# Arabidopsis thaliana Asparagine--tRNA ligase, cytoplasmic 3 (SYNC3)

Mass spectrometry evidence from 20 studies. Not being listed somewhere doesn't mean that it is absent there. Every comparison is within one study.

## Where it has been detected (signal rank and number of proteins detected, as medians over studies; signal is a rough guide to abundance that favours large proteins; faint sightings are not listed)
- cell suspension culture — no. 1100 of 4800 (1 study)
- shoot — no. 1500 of 6000 (3 studies, 990 to 3000)
- seed — no. 2200 of 7800 (1 study)
- leaf epidermis — no. 1600 of 3700 (1 study)
- mature pollen — no. 1700 of 3700 (1 study)
- seedling — no. 2200 of 5800 (5 studies, 1000 to 3000)
- root — no. 2500 of 7100 (4 studies, 950 to 4000)
- cultured cells — no. 1800 of 3500 (3 studies, 1300 to 3100)
- leaf epidermis (Arabidopsis thaliana with Fusarium graminearum) — no. 2400 of 3600 (1 study)
- whole plant — no. 4700 of 7700 (2 studies, 2600 to 6800)

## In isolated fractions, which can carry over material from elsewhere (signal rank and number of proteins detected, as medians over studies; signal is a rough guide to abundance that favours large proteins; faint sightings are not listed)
- cell suspension culture, soluble fraction — no. 1000 of 6000 (1 study)
- seed, polysomes — no. 1500 of 6400 (1 study)
- seed, monosomes — no. 1700 of 5900 (1 study)

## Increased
- carbon starvation vs control with carbon, in atg5 knockout, in Arabidopsis thaliana plants: 1.8× (n=4)
- carbon starvation vs control with carbon, in atg8 nine-gene mutant, in Arabidopsis thaliana plants: 1.6× (n=4)